Proteins in normal human colon tissue from formalin-fixed paraffin sections [1-392 of 2747]

These are sections of histologically normal colon taken from patients who underwent surgery for colorectal cancer. The sections were cut from formalin-fixed, paraffin-embedded archival blocks, dewaxed and lysed whole. The sample therefore covers the full colon wall, not only the epithelium.

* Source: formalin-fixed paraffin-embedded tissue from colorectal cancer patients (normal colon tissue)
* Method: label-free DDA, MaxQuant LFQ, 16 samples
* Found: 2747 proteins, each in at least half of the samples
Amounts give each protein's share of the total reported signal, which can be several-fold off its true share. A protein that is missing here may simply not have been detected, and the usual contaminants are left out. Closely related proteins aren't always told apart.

gene_name	name	amount (%)	detected_in
ACTC1/ACTA1	Actin, alpha cardiac muscle 1	5.5	16/16
ALB	Albumin	4.3	16/16
FLNA	Filamin-A	2.2	16/16
HBB	Hemoglobin subunit beta	2	16/16
TAGLN	Transgelin	1.8	16/16
DES	Desmin	1.8	16/16
COL6A3	Collagen alpha-3(VI) chain	1.7	16/16
HBA1	Hemoglobin subunit alpha	1.6	16/16
H4C1	Histone H4	1.3	16/16
ACTB	Actin, cytoplasmic 1	1.1	16/16
VIM	Vimentin	1.1	16/16
TPM1	Tropomyosin 1	0.99	16/16
MYH11	Myosin-11	0.87	16/16
KRT8	Keratin, type II cytoskeletal 8	0.79	16/16
FCGBP	IgGFc-binding protein	0.75	16/16
H2AC14/H2AC12/H2AJ/…	Histone H2A type 1-J	0.75	16/16
GAPDH	Glyceraldehyde-3-phosphate dehydrogenase	0.68	16/16
H3-3A/H3-5	Histone H3.3	0.65	16/16
ACTN1	Alpha-actinin-1	0.61	16/16
TUBA1B	Tubulin alpha-1B chain	0.58	16/16
EEF1A1	Elongation factor 1-alpha 1	0.54	16/16
ATP5F1B	ATP synthase F(1) complex subunit beta, mitochondrial	0.53	16/16
ATP5F1A	ATP synthase F(1) complex subunit alpha, mitochondrial	0.49	16/16
H2BC21/H2BC3/H2BC17/…	Histone H2B type 2-E	0.49	16/16
COL6A1	Collagen alpha-1(VI) chain	0.48	16/16
TF	Serotransferrin	0.46	16/16
VCL	Vinculin	0.46	16/16
TUBB4B	Tubulin beta-4B chain	0.45	16/16
B4DE59	cDNA FLJ60424, highly similar to Junction plakoglobin	0.45	16/16
LMNA	Prelamin-A/C	0.44	16/16
CLCA1	Calcium-activated chloride channel regulator 1	0.44	16/16
ACTG2	Actin, gamma-enteric smooth muscle	0.4	16/16
FBN1	Fibrillin-1	0.4	16/16
HSP90B1	Endoplasmin	0.39	16/16
ANXA2/ANXA2P2	Annexin A2	0.39	16/16
TPM2	Tropomyosin beta chain	0.39	16/16
COL6A2	Collagen alpha-2(VI) chain	0.37	16/16
S100A6	Protein S100-A6	0.37	16/16
LGALS4	Galectin-4	0.37	16/16
MYH9	Myosin-9	0.36	16/16
MYL9	Myosin regulatory light polypeptide 9	0.36	16/16
PKM	Pyruvate kinase PKM	0.36	16/16
Q96K68	cDNA FLJ14473 fis, clone MAMMA1001080, highly similar to Homo sapiens SNC73 protein (SNC73) mRNA	0.35	16/16
KRT18	Keratin, type I cytoskeletal 18	0.33	16/16
CNN1	Calponin-1	0.32	16/16
CKB	Creatine kinase B-type	0.31	16/16
HSPA8	Heat shock cognate 71 kDa protein	0.31	16/16
EEF2	Elongation factor 2	0.3	16/16
HSPG2		0.3	16/16
LGALS3	Galectin-3	0.29	16/16
GSN	Gelsolin	0.29	16/16
CLTC	Clathrin heavy chain 1	0.29	16/16
ADH1B	All-trans-retinol dehydrogenase [NAD(+)] ADH1B	0.29	16/16
TLN1	Talin-1	0.28	16/16
MYL6	Myosin light polypeptide 6	0.28	16/16
LUM	Lumican	0.28	16/16
ALDOA	Fructose-bisphosphate aldolase A	0.28	16/16
CA1	Carbonic anhydrase 1	0.28	16/16
C3	Complement C3	0.28	16/16
MUC2	Mucin 2, oligomeric mucus/gel-forming	0.28	16/16
H1-4	Histone H1.4	0.27	16/16
ENO1	Alpha-enolase	0.27	16/16
ACTN4	Alpha-actinin-4	0.27	16/16
HSP90AB1	Heat shock protein HSP 90-beta	0.27	16/16
PGK1	Phosphoglycerate kinase 1	0.26	16/16
FGA	Fibrinogen alpha chain	0.25	16/16
PLEC	Plectin	0.24	16/16
TPI1	Triosephosphate isomerase	0.24	16/16
AHNAK	Neuroblast differentiation-associated protein AHNAK	0.24	16/16
HSPA1B/HSPA1A	Heat shock 70 kDa protein 1B	0.24	16/16
APOA1	Apolipoprotein A-I	0.23	16/16
AGR2	Anterior gradient protein 2 homolog	0.23	16/16
ANXA6	Annexin A6	0.23	16/16
PFN1	Profilin-1	0.23	16/16
OGN	Mimecan	0.22	16/16
DYNC1H1	Cytoplasmic dynein 1 heavy chain 1	0.22	16/16
SELENBP1	Methanethiol oxidase	0.22	16/16
SERPINA1	Alpha-1-antitrypsin	0.22	16/16
PPIA	Peptidyl-prolyl cis-trans isomerase A	0.22	16/16
COL14A1	Collagen alpha-1(XIV) chain	0.22	16/16
PRDX1	Peroxiredoxin-1	0.22	16/16
PDIA3	Protein disulfide-isomerase A3	0.22	16/16
FLNC	Filamin-C	0.22	16/16
YWHAE	14-3-3 protein epsilon	0.21	16/16
HSPD1	60 kDa heat shock protein, mitochondrial	0.21	16/16
HSPB1	Heat shock protein beta-1	0.21	16/16
LDHA	L-lactate dehydrogenase A chain	0.21	16/16
ATP1A1	Sodium/potassium-transporting ATPase subunit alpha-1	0.2	16/16
EHD2	EH domain-containing protein 2	0.2	16/16
FN1	Fibronectin	0.19	16/16
CALD1	Caldesmon	0.19	16/16
SPTBN1	Spectrin beta chain, non-erythrocytic 1	0.19	16/16
SPTAN1	Spectrin alpha chain, non-erythrocytic 1	0.19	16/16
MSN	Moesin	0.19	16/16
FGB	Fibrinogen beta chain	0.19	16/16
FABP1/PRDM10	Fatty acid-binding protein, liver	0.19	16/16
H3-7	Histone H3-7	0.18	16/16
MDH2	Malate dehydrogenase, mitochondrial	0.18	16/16
FGG	Fibrinogen gamma chain	0.18	16/16
IQGAP1	Ras GTPase-activating-like protein IQGAP1	0.18	16/16
HNRNPA2B1	Heterogeneous nuclear ribonucleoproteins A2/B1	0.17	16/16
AOC3	Amine oxidase [copper-containing] 3	0.17	16/16
ALDH1A1	Aldehyde dehydrogenase 1A1	0.17	16/16
SYNM	Synemin	0.17	16/16
B4DVJ0	Glucose-6-phosphate isomerase	0.17	16/16
GANAB	Neutral alpha-glucosidase AB	0.17	16/16
SLC25A5	ADP/ATP translocase 2	0.17	16/16
ANXA5	Annexin A5	0.17	16/16
FLNB	Filamin-B	0.16	16/16
LGALS1	Galectin-1	0.16	16/16
KRT20	Keratin, type I cytoskeletal 20	0.16	16/16
CA2	Carbonic anhydrase 2	0.16	16/16
WDR1	WD repeat-containing protein 1	0.16	16/16
HSPA5	Endoplasmic reticulum chaperone BiP	0.16	16/16
CALM3/CALM2/CALM1	Calmodulin-3	0.16	16/16
PGM5	Phosphoglucomutase-like protein 5	0.16	16/16
CFL1	Cofilin-1	0.16	16/16
IDH2	Isocitrate dehydrogenase [NADP], mitochondrial	0.15	16/16
P4HB	Protein disulfide-isomerase	0.15	16/16
MVP	Major vault protein	0.15	16/16
RPS27A	Ubiquitin-ribosomal protein eS31 fusion protein	0.15	16/16
PRELP	Prolargin	0.15	16/16
PRDX6	Peroxiredoxin-6	0.15	16/16
HEL-213	Epididymis luminal protein 213	0.15	16/16
A2M	Alpha-2-macroglobulin	0.15	16/16
HNRNPK	Heterogeneous nuclear ribonucleoprotein K	0.14	16/16
PEBP1	Phosphatidylethanolamine-binding protein 1	0.14	16/16
HP	Haptoglobin	0.14	16/16
RPS9	Small ribosomal subunit protein uS4	0.14	16/16
MYLK	Myosin light chain kinase, smooth muscle	0.14	16/16
HMGCS2	Hydroxymethylglutaryl-CoA synthase, mitochondrial	0.14	15/16
TAGLN2	Transgelin-2	0.13	16/16
TUFM	Elongation factor Tu, mitochondrial	0.13	16/16
NME2	Nucleoside diphosphate kinase B	0.13	16/16
RPS3	Small ribosomal subunit protein uS3	0.13	16/16
DPYSL3	Dihydropyrimidinase-related protein 3	0.13	16/16
ALDH2	Aldehyde dehydrogenase, mitochondrial	0.13	16/16
PPIB	Peptidyl-prolyl cis-trans isomerase B	0.12	16/16
EIF4A1	Eukaryotic initiation factor 4A-I	0.12	16/16
VCP	Transitional endoplasmic reticulum ATPase	0.12	16/16
ANXA1	Annexin A1	0.12	16/16
EMILIN1	EMILIN-1	0.12	16/16
YWHAZ	14-3-3 protein zeta/delta	0.12	16/16
GDI2	Rab GDP dissociation inhibitor beta	0.12	16/16
LDHB	L-lactate dehydrogenase B chain	0.12	16/16
CAP1	Adenylyl cyclase-associated protein 1	0.12	16/16
ACO2	Aconitate hydratase, mitochondrial	0.12	16/16
HADHA	Trifunctional enzyme subunit alpha, mitochondrial	0.12	16/16
HSP90AA1	Heat shock protein HSP 90-alpha	0.12	16/16
GSTP1	Glutathione S-transferase P	0.12	16/16
EPX	Eosinophil peroxidase	0.12	16/16
PRDX2	Peroxiredoxin-2	0.11	16/16
UQCRC2	Cytochrome b-c1 complex subunit 2, mitochondrial	0.11	16/16
LRPPRC	Leucine-rich PPR motif-containing protein, mitochondrial	0.11	16/16
RPL4	Large ribosomal subunit protein uL4	0.11	16/16
PRDX5	Peroxiredoxin-5, mitochondrial	0.11	16/16
HNRNPU	Heterogeneous nuclear ribonucleoprotein U	0.11	16/16
HNRNPM	Heterogeneous nuclear ribonucleoprotein M	0.11	16/16
PYGB	Glycogen phosphorylase, brain form	0.11	16/16
TKT	Transketolase	0.11	16/16
CSRP1	Cysteine and glycine-rich protein 1	0.11	16/16
TPSAB1/TPSB2	Tryptase alpha/beta-1	0.11	16/16
IGL@	IGL@ protein	0.1	16/16
UBA1	Ubiquitin-like modifier-activating enzyme 1	0.1	16/16
GOT2	Aspartate aminotransferase, mitochondrial	0.1	16/16
PGAM1	Phosphoglycerate mutase 1	0.1	16/16
RPS2	Small ribosomal subunit protein uS5	0.1	16/16
CAVIN1	Caveolae-associated protein 1	0.1	16/16
POSTN	Periostin	0.1	16/16
PRKDC	DNA-dependent protein kinase catalytic subunit	0.1	16/16
PDIA4	Protein disulfide-isomerase A4	0.1	16/16
CDH17	Cadherin-17	0.1	16/16
SQOR	Sulfide:quinone oxidoreductase, mitochondrial	0.1	16/16
TGFBI	Transforming growth factor-beta-induced protein ig-h3	0.099	16/16
SFPQ	Splicing factor, proline- and glutamine-rich	0.099	16/16
GLUD1	Glutamate dehydrogenase 1, mitochondrial	0.098	16/16
DPYSL2	Dihydropyrimidinase-related protein 2	0.097	16/16
MAOA	Amine oxidase [flavin-containing] A	0.097	16/16
TXNDC5	Thioredoxin domain-containing protein 5	0.097	16/16
MYO1C	Unconventional myosin-Ic	0.096	16/16
C4A	Complement C4-A	0.095	16/16
XRCC6	X-ray repair cross-complementing protein 6	0.095	16/16
SMTN	Smoothelin	0.093	15/16
RPS3A	Small ribosomal subunit protein eS1	0.093	16/16
TPM3	Tropomyosin alpha-3 chain	0.092	16/16
LPP	Lipoma-preferred partner	0.092	16/16
PDLIM7	PDZ and LIM domain protein 7	0.091	16/16
FHL1	Four and a half LIM domains protein 1	0.09	16/16
HADHB	Trifunctional enzyme subunit beta, mitochondrial	0.09	16/16
CTSD	Cathepsin D	0.09	16/16
VIL1	Villin-1	0.089	16/16
HPX	Hemopexin	0.088	16/16
RPSA	Small ribosomal subunit protein uS2	0.086	16/16
H1-5	Histone H1.5	0.086	16/16
COX2	Cytochrome c oxidase subunit 2	0.085	16/16
TUBB	Tubulin beta chain	0.085	16/16
UGDH	UDP-glucose 6-dehydrogenase	0.085	16/16
HSPA9	Stress-70 protein, mitochondrial	0.085	16/16
ANXA4	Annexin A4	0.085	16/16
RPS4X	Small ribosomal subunit protein eS4, X isoform	0.084	16/16
DCN	Decorin	0.084	16/16
PHB2	Prohibitin-2	0.083	16/16
HSPE1	10 kDa heat shock protein, mitochondrial	0.083	16/16
CTNNB1	Catenin beta-1	0.083	16/16
ACTR3	Actin-related protein 3	0.083	16/16
COX4I1	Cytochrome c oxidase subunit 4 isoform 1, mitochondrial	0.082	16/16
IDH1	Isocitrate dehydrogenase [NADP] cytoplasmic	0.081	16/16
LCP1	Plastin-2	0.081	16/16
ACAA2	3-ketoacyl-CoA thiolase, mitochondrial	0.08	16/16
CAT	Catalase	0.08	16/16
RPL7	Large ribosomal subunit protein uL30	0.08	16/16
RPL7A	Large ribosomal subunit protein eL8	0.079	16/16
RPS18	Small ribosomal subunit protein uS13	0.079	16/16
S100A4	Protein S100-A4	0.078	16/16
TST	Thiosulfate sulfurtransferase	0.077	16/16
FASN	Fatty acid synthase	0.076	16/16
ARPC2	Actin-related protein 2/3 complex subunit 2	0.076	16/16
ACADVL	Very long-chain specific acyl-CoA dehydrogenase, mitochondrial	0.076	16/16
ATP5PO	ATP synthase peripheral stalk subunit OSCP, mitochondrial	0.076	16/16
MYO1D	Unconventional myosin-Id	0.076	16/16
HMGB1/HMGB1P1	High mobility group protein B1	0.075	16/16
MYH14	Myosin-14	0.075	16/16
RPL13	Large ribosomal subunit protein eL13	0.074	16/16
RPN1	Dolichyl-diphosphooligosaccharide--protein glycosyltransferase subunit 1	0.074	16/16
RACK1	Small ribosomal subunit protein RACK1	0.074	16/16
ADH5	Alcohol dehydrogenase class-3	0.074	16/16
CS	Citrate synthase, mitochondrial	0.074	16/16
CCT2	T-complex protein 1 subunit beta	0.073	16/16
SYNPO2	Synaptopodin-2	0.073	16/16
DDX39B	Spliceosome RNA helicase DDX39B	0.073	16/16
CALR	Calreticulin	0.073	16/16
RPL6	Large ribosomal subunit protein eL6	0.073	16/16
EIF5A/EIF5AL1	Eukaryotic translation initiation factor 5A-1	0.072	16/16
RPS16	Small ribosomal subunit protein uS9	0.072	16/16
CCT8	T-complex protein 1 subunit theta	0.072	16/16
COX6C	Cytochrome c oxidase subunit 6C	0.072	14/16
ZG16	Zymogen granule membrane protein 16	0.072	16/16
DDX17	Probable ATP-dependent RNA helicase DDX17	0.071	16/16
COL1A2	Collagen alpha-2(I) chain	0.071	16/16
NID1	Nidogen-1	0.071	16/16
EEF1G	Elongation factor 1-gamma	0.071	16/16
PFKL	ATP-dependent 6-phosphofructokinase, liver type	0.071	16/16
PHB1	Prohibitin 1	0.071	16/16
CCT3	T-complex protein 1 subunit gamma	0.071	16/16
DHX9	ATP-dependent RNA helicase A	0.07	16/16
CKMT1A	Creatine kinase U-type, mitochondrial	0.07	16/16
PDIA6	Protein disulfide-isomerase A6	0.07	16/16
CAPN1	Calpain-1 catalytic subunit	0.07	16/16
UQCRC1	Cytochrome b-c1 complex subunit 1, mitochondrial	0.07	16/16
RPS11	Small ribosomal subunit protein uS17	0.069	16/16
CCT5	T-complex protein 1 subunit epsilon	0.069	16/16
COPA	Coatomer subunit alpha	0.069	16/16
TCP1	T-complex protein 1 subunit alpha	0.069	16/16
IGHM	Immunoglobulin heavy constant mu	0.069	16/16
SLC25A3	Solute carrier family 25 member 3	0.068	16/16
LAMB2	Laminin subunit beta-2	0.068	16/16
HNRNPC	Heterogeneous nuclear ribonucleoproteins C1/C2	0.068	16/16
LMNB1	Lamin-B1	0.068	16/16
LAMC1	Laminin subunit gamma-1	0.067	16/16
NCL	Nucleolin	0.066	16/16
GNB1	Guanine nucleotide-binding protein G(I)/G(S)/G(T) subunit beta-1	0.066	16/16
PDCD6IP	Programmed cell death 6-interacting protein	0.066	16/16
HNRNPA3	Heterogeneous nuclear ribonucleoprotein A3	0.066	16/16
SDHA	Succinate dehydrogenase [ubiquinone] flavoprotein subunit, mitochondrial	0.066	16/16
TGM2	Protein-glutamine gamma-glutamyltransferase 2	0.066	16/16
MACROH2A1	Core histone macro-H2A.1	0.065	16/16
CYCS	Cytochrome c	0.065	16/16
MAP4	Microtubule-associated protein 4	0.065	16/16
RPS15A	Small ribosomal subunit protein uS8	0.065	16/16
RRBP1	Ribosome-binding protein 1	0.065	16/16
SERPINB1	Leukocyte elastase inhibitor	0.063	16/16
RPL3	Large ribosomal subunit protein uL3	0.063	16/16
IMMT	MICOS complex subunit MIC60	0.063	16/16
ALDH1B1	Aldehyde dehydrogenase X, mitochondrial	0.062	16/16
PRPH	Peripherin	0.062	16/16
CTNNA1	Catenin alpha-1	0.062	16/16
H2BC14/H2BC15/H2BC9	Histone H2B type 1-M	0.062	16/16
DSTN	Destrin	0.062	16/16
PPP2R1A	Serine/threonine-protein phosphatase 2A 65 kDa regulatory subunit A alpha isoform	0.061	16/16
CANX	Calnexin	0.061	16/16
CRYAB	Alpha-crystallin B chain	0.06	16/16
ACAT1	Acetyl-CoA acetyltransferase, mitochondrial	0.06	16/16
RPS20	Small ribosomal subunit protein uS10	0.06	16/16
ACTR2	Actin-related protein 2	0.06	16/16
HK1	Hexokinase-1	0.059	16/16
ETFB	Electron transfer flavoprotein subunit beta	0.059	16/16
RPLP0	Large ribosomal subunit protein uL10	0.059	16/16
ILK	Scaffold protein ILK	0.059	16/16
CAND1	Cullin-associated NEDD8-dissociated protein 1	0.059	16/16
TXN	Thioredoxin	0.059	16/16
TALDO1	Transaldolase	0.058	16/16
SEPTIN2	Septin-2	0.058	16/16
XRCC5	X-ray repair cross-complementing protein 5	0.058	16/16
RPL5	Large ribosomal subunit protein uL18	0.058	16/16
SND1	Staphylococcal nuclease domain-containing protein 1	0.057	16/16
PIGR	Polymeric immunoglobulin receptor	0.057	16/16
RPS13	Small ribosomal subunit protein uS15	0.057	16/16
F13A1	Coagulation factor XIII A chain	0.057	16/16
CAV1	Caveolin-1	0.056	16/16
RPS8	Small ribosomal subunit protein eS8	0.056	16/16
RPS7	Small ribosomal subunit protein eS7	0.056	16/16
HYOU1	Hypoxia up-regulated protein 1	0.056	16/16
PRDX3	Thioredoxin-dependent peroxide reductase, mitochondrial	0.056	16/16
TNC		0.055	16/16
ALDH9A1	4-trimethylaminobutyraldehyde dehydrogenase	0.055	16/16
RPL8	Large ribosomal subunit protein uL2	0.055	16/16
RAN	GTP-binding nuclear protein Ran	0.055	16/16
FERMT2	Fermitin family homolog 2	0.054	16/16
ATP5PB	ATP synthase peripheral stalk subunit b, mitochondrial	0.054	16/16
ITGB1	Integrin beta-1	0.054	16/16
ETFA	Electron transfer flavoprotein subunit alpha, mitochondrial	0.054	16/16
PSME1	Proteasome activator complex subunit 1	0.054	16/16
CNDP2	Cytosolic non-specific dipeptidase	0.054	16/16
CAPZB	F-actin-capping protein subunit beta	0.053	16/16
CLIC1	Chloride intracellular channel protein 1	0.053	16/16
RPL23A	Large ribosomal subunit protein uL23	0.053	16/16
CCT6A	T-complex protein 1 subunit zeta	0.053	16/16
CPA3	Mast cell carboxypeptidase A	0.053	16/16
ILF3	Interleukin enhancer-binding factor 3	0.053	16/16
UGP2	UTP--glucose-1-phosphate uridylyltransferase	0.053	16/16
GFPT1	Glutamine--fructose-6-phosphate aminotransferase [isomerizing] 1	0.052	16/16
AKR1A1	Aldo-keto reductase family 1 member A1	0.052	16/16
TNS1	Tensin-1	0.052	16/16
KPNB1	Importin subunit beta-1	0.052	16/16
RPN2	Dolichyl-diphosphooligosaccharide--protein glycosyltransferase subunit 2	0.052	16/16
RPL18	Large ribosomal subunit protein eL18	0.052	16/16
PCBP1	Poly(rC)-binding protein 1	0.052	16/16
HADH	Hydroxyacyl-coenzyme A dehydrogenase, mitochondrial	0.052	16/16
YWHAB	14-3-3 protein beta/alpha	0.052	16/16
LTA4H	Leukotriene A-4 hydrolase	0.052	16/16
RAB11B/RAB11A	Ras-related protein Rab-11B	0.052	16/16
HNRNPA1	Heterogeneous nuclear ribonucleoprotein A1	0.051	16/16
RPS19	Small ribosomal subunit protein eS19	0.051	16/16
RPL10A	Large ribosomal subunit protein uL1	0.051	16/16
AHCY	Adenosylhomocysteinase	0.051	16/16
SUCLG2	Succinate--CoA ligase [GDP-forming] subunit beta, mitochondrial	0.051	16/16
PARK7	Parkinson disease protein 7	0.051	16/16
KRT19	Keratin, type I cytoskeletal 19	0.051	16/16
MDH1	Malate dehydrogenase, cytoplasmic	0.051	16/16
PTBP1	Polypyrimidine tract-binding protein 1	0.051	16/16
SRI	Sorcin	0.051	16/16
NDUFS1	NADH-ubiquinone oxidoreductase 75 kDa subunit, mitochondrial	0.051	16/16
HNRNPR	Heterogeneous nuclear ribonucleoprotein R	0.051	16/16
CCT4	T-complex protein 1 subunit delta	0.051	16/16
HBD	Hemoglobin subunit delta	0.051	16/16
PALLD	Palladin	0.051	16/16
CMA1	Chymase	0.051	16/16
SERPINH1	Serpin H1	0.051	16/16
ITLN1	Intelectin-1	0.05	16/16
SAMHD1	Deoxynucleoside triphosphate triphosphohydrolase SAMHD1	0.05	16/16
EPHX1	Epoxide hydrolase 1	0.049	16/16
ATIC	Bifunctional purine biosynthesis protein ATIC	0.049	16/16
CORO1A	Coronin-1A	0.049	16/16
ANXA11	Annexin A11	0.049	16/16
OGDH	2-oxoglutarate dehydrogenase complex component E1	0.048	16/16
CKAP4	Cytoskeleton-associated protein 4	0.048	16/16
TMSB4X	Thymosin beta-4	0.048	13/16
ITGA6	Integrin alpha-6	0.048	15/16
PRKCSH	Glucosidase 2 subunit beta	0.048	16/16
MTHFD1	C-1-tetrahydrofolate synthase, cytoplasmic	0.047	16/16
PABPC1	Polyadenylate-binding protein 1	0.047	16/16
COL1A1		0.047	16/16
GNAI2	Guanine nucleotide-binding protein G(i) subunit alpha-2	0.047	16/16
SERPINC1	Antithrombin-III	0.047	16/16
NONO	Non-POU domain-containing octamer-binding protein	0.047	16/16
H2AZ2/H2AZ1	Histone H2A.V	0.047	16/16
PGM1	Phosphoglucomutase-1	0.047	16/16
TPP1	Tripeptidyl-peptidase 1	0.046	16/16
LAMA5	Laminin subunit alpha-5	0.046	16/16
H1-0	Histone H1.0	0.046	16/16
FH	Fumarate hydratase, mitochondrial	0.046	16/16
NPEPPS	Puromycin-sensitive aminopeptidase	0.046	16/16
RHOA	Transforming protein RhoA	0.046	16/16
COX5A	Cytochrome c oxidase subunit 5A, mitochondrial	0.045	16/16
HINT1	Adenosine 5'-monophosphoramidase HINT1	0.045	16/16
LAP3	Cytosol aminopeptidase	0.045	16/16
CBR1	Carbonyl reductase [NADPH] 1	0.045	16/16
CCT7	T-complex protein 1 subunit eta	0.045	16/16
ADH1C	Alcohol dehydrogenase 1C	0.045	16/16
SOD1	Superoxide dismutase [Cu-Zn]	0.045	16/16
ETHE1	Persulfide dioxygenase ETHE1, mitochondrial	0.045	16/16
CYB5R3	NADH-cytochrome b5 reductase 3	0.045	16/16
B3KN06	Coronin	0.044	16/16
RPS25	Small ribosomal subunit protein eS25	0.044	16/16
AP1B1	AP-1 complex subunit beta-1	0.044	16/16
RPL14	Large ribosomal subunit protein eL14	0.044	16/16
ARPC4	Actin-related protein 2/3 complex subunit 4	0.044	16/16
ORM2	Alpha-1-acid glycoprotein 2	0.044	16/16
HMGB2	High mobility group protein B2	0.044	16/16
NNT	NAD(P) transhydrogenase, mitochondrial	0.044	16/16
ECHS1	Enoyl-CoA hydratase, mitochondrial	0.043	16/16
NPM1	Nucleophosmin	0.043	16/16

Smooth-muscle proteins from the muscular wall, such as desmin, transgelin, myosin-11 and calponin-1, rank near the top alongside the blood proteins albumin and hemoglobin. Mucosal goblet-cell products, IgGFc-binding protein and CLCA1, are also prominent.